Title: TLN2 (Talin 2) in Chlorocebus sabaeus

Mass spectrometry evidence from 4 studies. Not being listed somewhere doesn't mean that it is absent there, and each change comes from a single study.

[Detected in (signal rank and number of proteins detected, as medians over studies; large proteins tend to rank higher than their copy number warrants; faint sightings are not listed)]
• Vero E6 cells — rank 1600 of 5100 (2 studies, 1200 to 1900)
• Vero E6 cells (Chlorocebus sabaeus with Severe acute respiratory syndrome coronavirus 2) — rank 1800 of 4400 (3 studies, 1100 to 2200)
• COS-7 cells — rank 3600 of 7900 (1 study)